Proteins in sonicate fluid from infected human prosthetic joint implants (rows 1–215 of 1720)

In periprosthetic joint infection, the implant or its exchangeable components are removed at revision surgery and sonicated in fluid to dislodge the biofilm and material stuck to their surfaces. The resulting sonicate fluid carries host proteins from the implant surface and the surrounding infected joint. Samples came from patients with knee or hip arthroplasty infections of varying symptom duration who were treated either by debridement with implant retention or by implant exchange.

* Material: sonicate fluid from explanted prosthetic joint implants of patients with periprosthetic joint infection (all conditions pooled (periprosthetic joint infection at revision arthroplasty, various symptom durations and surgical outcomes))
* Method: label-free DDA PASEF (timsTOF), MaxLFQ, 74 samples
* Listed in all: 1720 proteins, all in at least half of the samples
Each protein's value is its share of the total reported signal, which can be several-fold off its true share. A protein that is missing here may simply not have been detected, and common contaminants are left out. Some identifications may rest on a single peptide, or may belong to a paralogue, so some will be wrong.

| Rank | Symbol | Name | Share (%) | Found in |
| --- | --- | --- | --- | --- |
| 1 | HBB | Hemoglobin subunit beta | 6.9 | 74/74 |
| 2 | DEFA1 | Neutrophil defensin 1 | 5.6 | 71/74 |
| 3 | ALB | Albumin | 5.5 | 74/74 |
| 4 | HBA1 | Hemoglobin subunit alpha | 5.3 | 74/74 |
| 5 | FGG | Fibrinogen gamma chain | 2.3 | 74/74 |
| 6 | FGA | Fibrinogen alpha chain | 2.3 | 74/74 |
| 7 | H2BC1 | Histone H2B type 1-A | 2.2 | 74/74 |
| 8 | H4C1 | Histone H4 | 2.1 | 74/74 |
| 9 | IGKC | Immunoglobulin kappa constant | 1.9 | 74/74 |
| 10 | FGB | Fibrinogen beta chain | 1.9 | 74/74 |
| 11 | H2AC18 | Histone H2A type 2-A | 1.8 | 74/74 |
| 12 | S100A9 | Protein S100-A9 | 1.8 | 74/74 |
| 13 | IGHG1 | Immunoglobulin heavy constant gamma 1 | 1.6 | 74/74 |
| 14 | SERPINA1 | Alpha-1-antitrypsin | 1.3 | 74/74 |
| 15 | IGLC3 | Immunoglobulin lambda constant 3 | 1.2 | 74/74 |
| 16 | ACTB | Actin, cytoplasmic 1 | 1.1 | 74/74 |
| 17 | S100A8 | Protein S100-A8 | 1.1 | 74/74 |
| 18 | H3C1 | Histone H3.1 | 1.1 | 74/74 |
| 19 | IGHG2 | Immunoglobulin heavy constant gamma 2 | 1.1 | 74/74 |
| 20 | H2BC18 | Histone H2B type 2-F | 0.9 | 74/74 |
| 21 | PFN1 | Profilin-1 | 0.83 | 74/74 |
| 22 | IGHA1 | Immunoglobulin heavy constant alpha 1 | 0.72 | 74/74 |
| 23 | IGLL5 | Immunoglobulin lambda-like polypeptide 5 | 0.7 | 74/74 |
| 24 | ELANE | Neutrophil elastase | 0.59 | 74/74 |
| 25 | SERPINA3 | Alpha-1-antichymotrypsin | 0.56 | 74/74 |
| 26 | CA1 | Carbonic anhydrase 1 | 0.55 | 74/74 |
| 27 | HP | Haptoglobin | 0.49 | 74/74 |
| 28 | AZU1 | Azurocidin | 0.49 | 74/74 |
| 29 | HBD | Hemoglobin subunit delta | 0.48 | 74/74 |
| 30 | APOA1 | Apolipoprotein A-I | 0.47 | 74/74 |
| 31 | VTN | Vitronectin | 0.46 | 74/74 |
| 32 | PRDX2 | Peroxiredoxin-2 | 0.44 | 74/74 |
| 33 | CTSG | Cathepsin G | 0.43 | 74/74 |
| 34 | SLC4A1 | Band 3 anion transport protein | 0.43 | 74/74 |
| 35 | LTF | Lactotransferrin | 0.41 | 74/74 |
| 36 | PRTN3 | Myeloblastin | 0.4 | 74/74 |
| 37 | PLG | Plasminogen | 0.38 | 74/74 |
| 38 | COL1A1 | Collagen alpha-1(I) chain | 0.37 | 74/74 |
| 39 | GAPDH | Glyceraldehyde-3-phosphate dehydrogenase | 0.36 | 74/74 |
| 40 | CLU | Clusterin | 0.35 | 74/74 |
| 41 | FN1 | Fibronectin | 0.34 | 74/74 |
| 42 | IGHM | Immunoglobulin heavy constant mu | 0.34 | 74/74 |
| 43 | C3 | Complement C3 | 0.33 | 74/74 |
| 44 | ORM1 | Alpha-1-acid glycoprotein 1 | 0.31 | 74/74 |
| 45 | MPO | Myeloperoxidase | 0.3 | 74/74 |
| 46 | TF | Serotransferrin | 0.29 | 74/74 |
| 47 | LYZ | Lysozyme C | 0.28 | 74/74 |
| 48 | TUBA4A | Tubulin alpha-4A chain | 0.26 | 74/74 |
| 49 | PKM | Pyruvate kinase PKM | 0.26 | 74/74 |
| 50 | COL1A2 | Collagen alpha-2(I) chain | 0.23 | 74/74 |
| 51 | MNDA | Myeloid cell nuclear differentiation antigen | 0.22 | 74/74 |
| 52 | CP | Ceruloplasmin | 0.21 | 74/74 |
| 53 | IGHG4 | Immunoglobulin heavy constant gamma 4 | 0.2 | 74/74 |
| 54 | PGK1 | Phosphoglycerate kinase 1 | 0.2 | 74/74 |
| 55 | VIM | Vimentin | 0.2 | 74/74 |
| 56 | RPS27A | Ubiquitin-ribosomal protein eS31 fusion protein | 0.19 | 74/74 |
| 57 | A2M | Alpha-2-macroglobulin | 0.19 | 74/74 |
| 58 | F2 | Prothrombin | 0.18 | 74/74 |
| 59 | AHSG | Alpha-2-HS-glycoprotein | 0.18 | 74/74 |
| 60 | GC | Vitamin D-binding protein | 0.17 | 74/74 |
| 61 | TUBB | Tubulin beta chain | 0.17 | 74/74 |
| 62 | EEF1A1 | Elongation factor 1-alpha 1 | 0.17 | 74/74 |
| 63 | C9 | Complement component C9 | 0.16 | 74/74 |
| 64 | H2BC20P | Putative histone H2B type 2-C | 0.16 | 74/74 |
| 65 | STOM | Stomatin | 0.15 | 74/74 |
| 66 | CFB | Complement factor B | 0.15 | 74/74 |
| 67 | ORM2 | Alpha-1-acid glycoprotein 2 | 0.15 | 74/74 |
| 68 | TTR | Transthyretin | 0.15 | 74/74 |
| 69 | BLVRB | Flavin reductase (NADPH) | 0.15 | 74/74 |
| 70 | HPX | Hemopexin | 0.15 | 74/74 |
| 71 | GCA | Grancalcin | 0.15 | 74/74 |
| 72 | H3-7 | Histone H3-7 | 0.14 | 73/74 |
| 73 | CFL1 | Cofilin-1 | 0.14 | 74/74 |
| 74 | ENO1 | Alpha-enolase | 0.14 | 74/74 |
| 75 | IGHG3 | Immunoglobulin heavy constant gamma 3 | 0.14 | 74/74 |
| 76 | H1-2 | Histone H1.2 | 0.14 | 74/74 |
| 77 | SERPINC1 | Antithrombin-III | 0.14 | 74/74 |
| 78 | IGKV3-20 | Immunoglobulin kappa variable 3-20 | 0.13 | 74/74 |
| 79 | FTL | Ferritin light chain | 0.13 | 74/74 |
| 80 | S100A12 | Protein S100-A12 | 0.13 | 74/74 |
| 81 | ITIH4 | Inter-alpha-trypsin inhibitor heavy chain H4 | 0.13 | 74/74 |
| 82 | PPIB | Peptidyl-prolyl cis-trans isomerase B | 0.13 | 74/74 |
| 83 | IGKV3-7 | Probable non-functional immunoglobulin kappa variable 3-7 | 0.13 | 74/74 |
| 84 | GSN | Gelsolin | 0.13 | 74/74 |
| 85 | PPIA | Peptidyl-prolyl cis-trans isomerase A | 0.13 | 74/74 |
| 86 | MYH9 | Myosin-9 | 0.13 | 74/74 |
| 87 | RNASE3 | Eosinophil cationic protein | 0.13 | 74/74 |
| 88 | CORO1A | Coronin-1A | 0.12 | 74/74 |
| 89 | RAC2 | Ras-related C3 botulinum toxin substrate 2 | 0.12 | 74/74 |
| 90 | C4B | Complement C4-B | 0.12 | 74/74 |
| 91 | ITIH2 | Inter-alpha-trypsin inhibitor heavy chain H2 | 0.12 | 74/74 |
| 92 | LCN2 | Neutrophil gelatinase-associated lipocalin | 0.12 | 74/74 |
| 93 | CLIC1 | Chloride intracellular channel protein 1 | 0.11 | 74/74 |
| 94 | CRP | C-reactive protein | 0.11 | 74/74 |
| 95 | BPI | Bactericidal permeability-increasing protein | 0.11 | 74/74 |
| 96 | ANK1 | Ankyrin-1 | 0.11 | 74/74 |
| 97 | ALDH3A2 | Aldehyde dehydrogenase family 3 member A2 | 0.11 | 58/74 |
| 98 | C1QC | Complement C1q subcomponent subunit C | 0.1 | 74/74 |
| 99 | CAMP | Cathelicidin antimicrobial peptide | 0.1 | 73/74 |
| 100 | C4BPA | C4b-binding protein alpha chain | 0.1 | 74/74 |
| 101 | PGAM1 | Phosphoglycerate mutase 1 | 0.1 | 74/74 |
| 102 | APOE | Apolipoprotein E | 0.099 | 74/74 |
| 103 | TUBA1B | Tubulin alpha-1B chain | 0.098 | 74/74 |
| 104 | SERPING1 | Plasma protease C1 inhibitor | 0.098 | 74/74 |
| 105 | HSP90AB1 | Heat shock protein HSP 90-beta | 0.097 | 74/74 |
| 106 | ANXA3 | Annexin A3 | 0.097 | 74/74 |
| 107 | POSTN | Periostin | 0.096 | 74/74 |
| 108 | SLC2A1 | Solute carrier family 2, facilitated glucose transporter member 1 | 0.096 | 74/74 |
| 109 | H1-5 | Histone H1.5 | 0.095 | 74/74 |
| 110 | EPB42 | Protein 4.2 | 0.095 | 74/74 |
| 111 | IGKV2-40 | Immunoglobulin kappa variable 2-40 | 0.095 | 74/74 |
| 112 | H2AZ1 | Histone H2A.Z | 0.095 | 74/74 |
| 113 | S100A4 | Protein S100-A4 | 0.095 | 74/74 |
| 114 | LDHA | L-lactate dehydrogenase A chain | 0.094 | 74/74 |
| 115 | MSN | Moesin | 0.094 | 74/74 |
| 116 | GSTP1 | Glutathione S-transferase P | 0.093 | 74/74 |
| 117 | SPTB | Spectrin beta chain, erythrocytic | 0.093 | 74/74 |
| 118 | ARHGDIB | Rho GDP-dissociation inhibitor 2 | 0.092 | 74/74 |
| 119 | MYL6 | Myosin light polypeptide 6 | 0.09 | 74/74 |
| 120 | SERPIND1 | Heparin cofactor 2 | 0.09 | 74/74 |
| 121 | APOH | Beta-2-glycoprotein 1 | 0.089 | 73/74 |
| 122 | TKT | Transketolase | 0.089 | 74/74 |
| 123 | YWHAZ | 14-3-3 protein zeta/delta | 0.089 | 74/74 |
| 124 | P4HB | Protein disulfide-isomerase | 0.088 | 74/74 |
| 125 | ANXA2 | Annexin A2 | 0.087 | 74/74 |
| 126 | APOB | Apolipoprotein B-100 | 0.087 | 74/74 |
| 127 | IGHV3-7 | Immunoglobulin heavy variable 3-7 | 0.082 | 72/74 |
| 128 | CAT | Catalase | 0.082 | 74/74 |
| 129 | IGLV3-21 | Immunoglobulin lambda variable 3-21 | 0.082 | 65/74 |
| 130 | IGHV4-34 | Immunoglobulin heavy variable 4-34 | 0.082 | 69/74 |
| 131 | C6 | Complement component C6 | 0.082 | 74/74 |
| 132 | IGLV3-10 | Immunoglobulin lambda variable 3-10 | 0.081 | 67/74 |
| 133 | PON1 | Serum paraoxonase/arylesterase 1 | 0.081 | 74/74 |
| 134 | ANXA1 | Annexin A1 | 0.081 | 74/74 |
| 135 | RHOA | Transforming protein RhoA | 0.08 | 74/74 |
| 136 | A1BG | Alpha-1B-glycoprotein | 0.08 | 74/74 |
| 137 | PGD | 6-phosphogluconate dehydrogenase, decarboxylating | 0.08 | 74/74 |
| 138 | KNG1 | Kininogen-1 | 0.079 | 74/74 |
| 139 | HSPA1A | Heat shock 70 kDa protein 1A | 0.079 | 74/74 |
| 140 | ANXA6 | Annexin A6 | 0.079 | 74/74 |
| 141 | ALDOA | Fructose-bisphosphate aldolase A | 0.078 | 74/74 |
| 142 | FTH1 | Ferritin heavy chain | 0.078 | 74/74 |
| 143 | LGALS1 | Galectin-1 | 0.078 | 74/74 |
| 144 | TPI1 | Triosephosphate isomerase | 0.077 | 74/74 |
| 145 | C5 | Complement C5 | 0.075 | 74/74 |
| 146 | FLNA | Filamin-A | 0.075 | 74/74 |
| 147 | CFH | Complement factor H | 0.075 | 74/74 |
| 148 | FERMT3 | Fermitin family homolog 3 | 0.075 | 74/74 |
| 149 | SPTA1 | Spectrin alpha chain, erythrocytic 1 | 0.074 | 74/74 |
| 150 | HBG2 | Hemoglobin subunit gamma-2 | 0.074 | 70/74 |
| 151 | LUM | Lumican | 0.074 | 74/74 |
| 152 | HSPA8 | Heat shock cognate 71 kDa protein | 0.074 | 74/74 |
| 153 | CDC42 | Cell division control protein 42 homolog | 0.073 | 74/74 |
| 154 | IGHV3-15 | Immunoglobulin heavy variable 3-15 | 0.073 | 71/74 |
| 155 | ARHGDIA | Rho GDP-dissociation inhibitor 1 | 0.073 | 74/74 |
| 156 | SERPINB1 | Leukocyte elastase inhibitor | 0.073 | 74/74 |
| 157 | H1-4 | Histone H1.4 | 0.073 | 74/74 |
| 158 | G6PD | Glucose-6-phosphate 1-dehydrogenase | 0.073 | 74/74 |
| 159 | ARPC1B | Actin-related protein 2/3 complex subunit 1B | 0.073 | 74/74 |
| 160 | GNAI2 | Guanine nucleotide-binding protein G(i) subunit alpha-2 | 0.073 | 74/74 |
| 161 | LCP1 | Plastin-2 | 0.072 | 74/74 |
| 162 | C1QA | Complement C1q subcomponent subunit A | 0.072 | 74/74 |
| 163 | RAP1B | Ras-related protein Rap-1b | 0.072 | 74/74 |
| 164 | CA2 | Carbonic anhydrase 2 | 0.071 | 74/74 |
| 165 | C1QB | Complement C1q subcomponent subunit B | 0.071 | 74/74 |
| 166 | MACROH2A1 | Core histone macro-H2A.1 | 0.07 | 74/74 |
| 167 | APCS | Serum amyloid P-component | 0.069 | 74/74 |
| 168 | NCF1 | Neutrophil cytosol factor 1 | 0.068 | 74/74 |
| 169 | PRDX1 | Peroxiredoxin-1 | 0.067 | 74/74 |
| 170 | ITGB2 | Integrin beta-2 | 0.067 | 74/74 |
| 171 | HSP90AA1 | Heat shock protein HSP 90-alpha | 0.066 | 74/74 |
| 172 | SAA4 | Serum amyloid A-4 protein | 0.064 | 74/74 |
| 173 | C8A | Complement component C8 alpha chain | 0.064 | 74/74 |
| 174 | ST13 | Hsc70-interacting protein | 0.064 | 73/74 |
| 175 | HSPA5 | Endoplasmic reticulum chaperone BiP | 0.064 | 74/74 |
| 176 | PRDX6 | Peroxiredoxin-6 | 0.063 | 74/74 |
| 177 | ANXA5 | Annexin A5 | 0.063 | 74/74 |
| 178 | TPM4 | Tropomyosin alpha-4 chain | 0.063 | 74/74 |
| 179 | CTSD | Cathepsin D | 0.062 | 74/74 |
| 180 | CANX | Calnexin | 0.062 | 74/74 |
| 181 | C8G | Complement component C8 gamma chain | 0.062 | 74/74 |
| 182 | YWHAB | 14-3-3 protein beta/alpha | 0.062 | 74/74 |
| 183 | EIF5A | Eukaryotic translation initiation factor 5A-1 | 0.061 | 74/74 |
| 184 | C8B | Complement component C8 beta chain | 0.061 | 74/74 |
| 185 | IGHV3-30 | Immunoglobulin heavy variable 3-30 | 0.06 | 72/74 |
| 186 | ITIH1 | Inter-alpha-trypsin inhibitor heavy chain H1 | 0.06 | 74/74 |
| 187 | HRG | Histidine-rich glycoprotein | 0.059 | 74/74 |
| 188 | CAP1 | Adenylyl cyclase-associated protein 1 | 0.058 | 74/74 |
| 189 | IGKV3-11 | Immunoglobulin kappa variable 3-11 | 0.058 | 67/74 |
| 190 | ARF1 | ADP-ribosylation factor 1 | 0.057 | 74/74 |
| 191 | GPI | Glucose-6-phosphate isomerase | 0.057 | 74/74 |
| 192 | RAN | GTP-binding nuclear protein Ran | 0.055 | 74/74 |
| 193 | COL6A3 | Collagen alpha-3(VI) chain | 0.055 | 74/74 |
| 194 | NCF4 | Neutrophil cytosol factor 4 | 0.055 | 73/74 |
| 195 | LDHB | L-lactate dehydrogenase B chain | 0.055 | 74/74 |
| 196 | CEACAM8 | Cell adhesion molecule CEACAM8 | 0.054 | 74/74 |
| 197 | C1S | Complement C1s subcomponent | 0.054 | 74/74 |
| 198 | SERPINF2 | Alpha-2-antiplasmin | 0.054 | 74/74 |
| 199 | RHOG | Rho-related GTP-binding protein RhoG | 0.053 | 74/74 |
| 200 | C7 | Complement component C7 | 0.053 | 74/74 |
| 201 | CEACAM6 | Cell adhesion molecule CEACAM6 | 0.052 | 74/74 |
| 202 | IGKV4-1 | Immunoglobulin kappa variable 4-1 | 0.052 | 72/74 |
| 203 | CALR | Calreticulin | 0.052 | 74/74 |
| 204 | RAB14 | Ras-related protein Rab-14 | 0.052 | 74/74 |
| 205 | ACTN1 | Alpha-actinin-1 | 0.052 | 74/74 |
| 206 | IGHV3-9 | Immunoglobulin heavy variable 3-9 | 0.051 | 72/74 |
| 207 | AMBP | Protein AMBP | 0.051 | 74/74 |
| 208 | ACTG1 | Actin, cytoplasmic 2 | 0.051 | 60/74 |
| 209 | ECPAS | Proteasome adapter and scaffold protein ECM29 | 0.051 | 50/74 |
| 210 | WDR1 | WD repeat-containing protein 1 | 0.051 | 74/74 |
| 211 | GMFG | Glia maturation factor gamma | 0.051 | 74/74 |
| 212 | HSP90B1 | Endoplasmin | 0.05 | 74/74 |
| 213 | CSTB | Cystatin-B | 0.05 | 72/74 |
| 214 | EPB41 | Protein 4.1 | 0.05 | 74/74 |
| 215 | PRDX5 | Peroxiredoxin-5, mitochondrial | 0.05 | 74/74 |

Blood and plasma proteins (haemoglobin, albumin, fibrinogen chains, immunoglobulins) rank highest, along with neutrophil proteins such as the granule proteins defensin 1, elastase, azurocidin, cathepsin G, myeloblastin, myeloperoxidase and lactotransferrin, and the cytosolic S100-A8/A9. The abundant core histones fit dead neutrophils or neutrophil extracellular traps at the infected site. Collagen I probably comes from tissue adhering to the removed components, and the blood content reflects surgical bleeding as well as exudate. Values are each protein's share of the total measured intensity, not absolute amounts.